Bacillus subtilis cshA DEAD-box ATP-dependent RNA helicase CshA

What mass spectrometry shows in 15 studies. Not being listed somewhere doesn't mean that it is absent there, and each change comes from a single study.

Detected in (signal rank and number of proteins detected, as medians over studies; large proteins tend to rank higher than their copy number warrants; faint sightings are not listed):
- spores  rank 16 of 1500 (2 studies, 15 to 18)
- pellicle biofilm  rank 120 of 2500 (1 study)
- cultured cells  rank 110 of 1600 (9 studies, middle half 85 to 190)
- spores and germinating cells  rank 370 of 1500 (1 study)

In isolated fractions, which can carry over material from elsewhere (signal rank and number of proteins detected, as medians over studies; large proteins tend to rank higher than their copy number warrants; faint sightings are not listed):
- cultured cells, cytosol  rank 170 of 1100 (1 study)
- cultured cells, soluble fraction  rank 310 of 1700 (1 study)
- cultured cells, culture medium  rank 290 of 1300 (1 study)

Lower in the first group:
- Bacillus subtilis cultures grown in LB medium at 37 °C | 60 min at 54 °C vs before heat shock, wild type | 1.6x (n=3)
- Bacillus subtilis 168 cells grown in LB | transition phase vs late exponential phase, wild type | 2x (n=4)
- Bacillus subtilis 168 cells grown in LB | transition phase vs late exponential phase, ymcA deletion | 1.7x (n=4)